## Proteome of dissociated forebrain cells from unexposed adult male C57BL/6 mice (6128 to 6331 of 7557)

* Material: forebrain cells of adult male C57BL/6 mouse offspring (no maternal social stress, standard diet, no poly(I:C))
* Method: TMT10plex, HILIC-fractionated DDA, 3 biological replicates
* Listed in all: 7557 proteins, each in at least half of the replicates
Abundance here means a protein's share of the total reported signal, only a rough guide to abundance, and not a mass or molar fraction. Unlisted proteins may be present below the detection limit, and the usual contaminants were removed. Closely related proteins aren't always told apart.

Gene name,Description,Amount (ppm)
Cox15,Heme A synthase COX15,9.8
Cfap58,Cilia- and flagella-associated protein 58,9.8
Gtf2e2,General transcription factor IIE subunit 2,9.8
Tecpr2,Tectonin beta-propeller repeat containing 2,9.8
Q922M7,Ashwin,9.8
Ahsg,Alpha-2-HS-glycoprotein,9.8
Mdh1b,Putative malate dehydrogenase 1B,9.8
Unc13c,Protein unc-13 homolog C,9.7
Atg12,Ubiquitin-like protein ATG12,9.7
Foxred1,FAD-dependent oxidoreductase domain-containing protein 1,9.7
Gm45208,PRA1 family protein,9.7
Rilp,Rab-interacting lysosomal protein,9.7
Atxn3,Ataxin-3,9.7
Hyal2,Hyaluronidase-2,9.7
Slc6a6,Sodium- and chloride-dependent taurine transporter,9.7
6330403K07Rik,,9.7
Rsrc2,Arginine/serine-rich coiled-coil protein 2,9.7
Phkg2,"Phosphorylase b kinase gamma catalytic chain, liver/testis isoform",9.7
Wdr73,Integrator complex assembly factor WDR73,9.6
Pard3b,Partitioning defective 3 homolog B,9.6
Gpr37l1,G-protein coupled receptor 37-like 1,9.6
Cfap70,Cilia- and flagella-associated protein 70,9.6
Tmcc2,Transmembrane and coiled-coil domains protein 2,9.6
Rlig1,RNA ligase 1,9.6
Ncan,Neurocan core protein,9.6
Lipo1,Lipase,9.6
Bloc1s4,Biogenesis of lysosome-related organelles complex 1 subunit 4,9.6
Trir,Telomerase RNA component interacting RNase,9.6
Mtus1,Microtubule-associated tumor suppressor 1 homolog,9.5
Use1,Vesicle transport protein USE1,9.5
Smim12,Small integral membrane protein 12,9.5
Usp3,Ubiquitin carboxyl-terminal hydrolase 3,9.5
Cimip2c,Ciliary microtubule inner protein 2C,9.5
Fastkd2,"FAST kinase domain-containing protein 2, mitochondrial",9.5
Ccsap,"Centriole, cilia and spindle-associated protein",9.5
Cyba,Cytochrome b-245 light chain,9.5
Crybg1,Crystallin beta-gamma domain containing 1,9.5
Tacc2,Transforming acidic coiled-coil-containing protein 2,9.5
Eny2,Transcription and mRNA export factor ENY2,9.5
Eif4enif1,Eukaryotic translation initiation factor 4E transporter,9.5
Mcm5,DNA replication licensing factor MCM5,9.5
Mcm2,DNA replication licensing factor MCM2,9.5
Coq6,"Ubiquinone biosynthesis monooxygenase COQ6, mitochondrial",9.4
Rreb1,Ras-responsive element-binding protein 1,9.4
Cerk,Ceramide kinase,9.4
Spns2,Sphingosine-1-phosphate transporter SPNS2,9.4
Gigyf1,GRB10-interacting GYF protein 1,9.4
Bco2,"Carotenoid-cleaving dioxygenase, mitochondrial",9.4
Palm3,Paralemmin-3,9.4
Osbpl6,Oxysterol-binding protein-related protein 6,9.4
Mrpl40,Large ribosomal subunit protein mL40,9.4
Slc43a2,Large neutral amino acids transporter small subunit 4,9.4
Igsf11,Immunoglobulin superfamily member 11,9.4
Rad54l2,Helicase ARIP4,9.4
Map4k3,Mitogen-activated protein kinase kinase kinase kinase 3,9.4
Ddx20,Probable ATP-dependent RNA helicase DDX20,9.4
Ak5,Adenylate kinase isoenzyme 5,9.4
Rab43,Ras-related protein Rab-43,9.4
Prph,Peripherin,9.4
Tm6sf1,Transmembrane 6 superfamily member 1,9.4
Gga3,ADP-ribosylation factor-binding protein GGA3,9.4
Slc4a8,Electroneutral sodium bicarbonate exchanger 1,9.3
Rbm45,RNA-binding protein 45,9.3
Slc25a32,Solute carrier family 25 member 32,9.3
Tekt2,Tektin-2,9.3
Q80X32,UPF0461 protein C5orf24 homolog,9.3
Gan,Gigaxonin,9.3
Cdk19,Cyclin-dependent kinase 19,9.3
Dnajc25,DnaJ homolog subfamily C member 25,9.3
Tmem175,Endosomal/lysosomal proton channel TMEM175,9.3
Tmem38a,Trimeric intracellular cation channel type A,9.3
Nat1,Arylamine N-acetyltransferase 1,9.3
Rhbdf2,Inactive rhomboid protein 2,9.3
Miga2,Mitoguardin 2,9.3
Atp10a,Phospholipid-transporting ATPase VA,9.3
Trmt1,tRNA (guanine(26)-N(2))-dimethyltransferase,9.3
Tlr7,Toll-like receptor 7,9.3
Bak1,Bcl-2 homologous antagonist/killer,9.2
Rnf11,RING finger protein 11,9.2
Sike1,Suppressor of IKBKE 1,9.2
Alg14,UDP-N-acetylglucosamine transferase subunit ALG14,9.2
Wwp1,NEDD4-like E3 ubiquitin-protein ligase WWP1,9.2
Gpn1,GPN-loop GTPase 1,9.2
Exosc4,Exosome complex component RRP41,9.2
Pex3,Peroxisomal biogenesis factor 3,9.2
Psme4,Proteasome activator complex subunit 4,9.2
Mafk,Transcription factor MafK,9.2
Prkd3/Prkd1,Serine/threonine-protein kinase D3,9.2
Zdhhc20,Palmitoyltransferase ZDHHC20,9.2
Tyro3,Tyrosine-protein kinase receptor TYRO3,9.2
Slc14a1,Urea transporter 1,9.1
Dhx57,Putative ATP-dependent RNA helicase DHX57,9.1
Tenm4,Teneurin-4,9.1
Dennd2b,DENN domain-containing protein 2B,9.1
Rell1,RELT-like protein 1,9.1
Reps2,RalBP1-associated Eps domain-containing protein 2,9.1
Unc119,Protein unc-119 homolog A,9.1
Tox4/Tox3,TOX high mobility group box family member 4,9.1
Wdr70,WD repeat-containing protein 70,9.1
Mettl9,Protein-L-histidine N-pros-methyltransferase,9
Larp6,La-related protein 6,9
Cfap43,Cilia- and flagella-associated protein 43,9
Lrch4,Leucine-rich repeat and calponin homology domain-containing protein 4,9
Phf8,Histone lysine demethylase PHF8,9
Higd1b,HIG1 domain family member 1B,9
C2cd2,C2 domain-containing protein 2,9
Dnai7,Dynein axonemal intermediate chain 7,9
Scn9a,Sodium channel protein type 9 subunit alpha,9
P3h1,Prolyl 3-hydroxylase 1,9
Rnf25,E3 ubiquitin-protein ligase RNF25,8.9
Pias2/Pias1,E3 SUMO-protein ligase PIAS2,8.9
Ubn2,Ubinuclein-2,8.9
Plekha6,Pleckstrin homology domain-containing family A member 6,8.9
Rfc3,Replication factor C subunit 3,8.9
Lef1,Lymphoid enhancer-binding factor 1,8.9
Nfatc2,"Nuclear factor of activated T-cells, cytoplasmic 2",8.9
Snx8,Sorting nexin-8,8.9
Cnst,Consortin,8.9
Lias,"Lipoyl synthase, mitochondrial",8.9
Derl1,Derlin-1,8.8
Krt19/Krt17,"Keratin, type I cytoskeletal 19",8.8
Taf5,Transcription initiation factor TFIID subunit 5,8.8
Bacc1,BPTF-associated chromatin complex component 1,8.8
Pold2,DNA polymerase delta subunit 2,8.8
Brd8,Bromodomain-containing protein 8,8.8
Plekhf1,Pleckstrin homology domain-containing family F member 1,8.8
Cnot4,CCR4-NOT transcription complex subunit 4,8.8
Abcc9,ATP-binding cassette sub-family C member 9,8.8
Hycc1,Hyccin,8.8
Cep112,Centrosomal protein of 112 kDa,8.8
Mndal,Myeloid cell nuclear differentiation antigen-like protein,8.8
Nphp4,Nephrocystin-4,8.7
Garre1,Granule associated Rac and RHOG effector 1,8.7
Pknox1/Pknox2,Homeobox protein PKNOX1,8.7
Hace1,E3 ubiquitin-protein ligase HACE1,8.7
Pxmp2,Peroxisomal membrane protein 2,8.7
Ncoa7,Nuclear receptor coactivator 7,8.7
Dcun1d3,DCN1-like protein 3,8.7
Pan2,PAN2-PAN3 deadenylation complex catalytic subunit Pan2,8.7
Cdk6,Cyclin-dependent kinase 6,8.7
Rb1,Retinoblastoma-associated protein,8.7
Homer2,Homer protein homolog 2,8.7
Cnot7,CCR4-NOT transcription complex subunit 7,8.7
Smyd3,Histone-lysine N-methyltransferase SMYD3,8.7
Tmem219,Insulin-like growth factor-binding protein 3 receptor,8.7
Rin1,Ras and Rab interactor 1,8.7
Apba2,Amyloid-beta A4 precursor protein-binding family A member 2,8.7
Rxrb,Retinoic acid receptor RXR-beta,8.7
Prag1,Inactive tyrosine-protein kinase PRAG1,8.7
Sugp2,SURP and G-patch domain-containing protein 2,8.6
Rfc5,Replication factor C subunit 5,8.6
Kctd18,Potassium channel tetramerisation domain containing 18,8.6
Zfp91,E3 ubiquitin-protein ligase ZFP91,8.6
Ucp3/Ucp2,Putative mitochondrial transporter UCP3,8.6
Prx,Periaxin,8.6
Mcts1,Malignant T-cell-amplified sequence 1,8.6
Cartpt,Cocaine- and amphetamine-regulated transcript protein,8.6
9930111J21Rik1,RIKEN cDNA 9930111J21 gene 1,8.6
Nova1,RNA-binding protein Nova-1,8.6
Ccdc86,Coiled-coil domain-containing protein 86,8.6
Ttbk1,Tau-tubulin kinase 1,8.6
Ulk3,Serine/threonine-protein kinase ULK3,8.6
Mfap3l/Mfap3,Microfibrillar-associated protein 3-like,8.6
Atm,Serine-protein kinase ATM,8.6
Egln1,Egl nine homolog 1,8.6
Hecw2,E3 ubiquitin-protein ligase HECW2,8.6
Hapln2,Hyaluronan and proteoglycan link protein 2,8.6
Hemk2,Methyltransferase HEMK2,8.5
Pja2,E3 ubiquitin-protein ligase Praja-2,8.5
Ptpn14,Tyrosine-protein phosphatase non-receptor type 14,8.5
Mtmr14,"Phosphatidylinositol-3,5-bisphosphate 3-phosphatase MTMR14",8.5
Optn,Optineurin,8.5
Ddx19b,RNA helicase,8.5
Gas6,Growth arrest-specific protein 6,8.5
Tmem168,Transmembrane protein 168,8.5
COA4,"Cytochrome c oxidase assembly factor 4 homolog, mitochondrial",8.5
Cc2d2a,Coiled-coil and C2 domain-containing protein 2A,8.5
Brap,BRCA1-associated protein,8.5
Cbx8,Chromobox protein homolog 8,8.4
Nwd1,NACHT domain- and WD repeat-containing protein 1,8.4
Gne,Bifunctional UDP-N-acetylglucosamine 2-epimerase/N-acetylmannosamine kinase,8.4
Nectin1,Nectin-1,8.4
Akap6,A-kinase anchor protein 6,8.4
Slc5a5,Sodium/iodide cotransporter,8.4
Zdhhc13,Palmitoyltransferase ZDHHC13,8.4
Zfp36l2,mRNA decay activator protein ZFP36L2,8.4
Mrpl14,Large ribosomal subunit protein uL14m,8.4
Polr2m,DNA-directed RNA polymerase II subunit GRINL1A,8.4
Ccnb2,G2/mitotic-specific cyclin-B2,8.3
Srcap,Snf2-related CREBBP activator protein,8.3
Neu2,Sialidase-2,8.3
Senp6,Sentrin-specific protease 6,8.3
Cfap91,Cilia- and flagella-associated protein 91,8.3
Slc24a4,Sodium/potassium/calcium exchanger 4,8.3
Gbp6,Guanylate-binding protein 6,8.3
Mcl1,Induced myeloid leukemia cell differentiation protein Mcl-1 homolog,8.3
Bid,BH3-interacting domain death agonist,8.3
Sugp1,SURP and G-patch domain-containing protein 1,8.2
Mettl15,12S rRNA N(4)-cytidine methyltransferase METTL15,8.2
Gpr155,Lysosomal cholesterol signaling protein,8.2
Ttyh3,Protein tweety homolog 3,8.2
Asphd2,Aspartate beta-hydroxylase domain-containing protein 2,8.2
Ulk4,Serine/threonine-protein kinase ULK4,8.2
Q9D7E4,UPF0449 protein C19orf25 homolog,8.2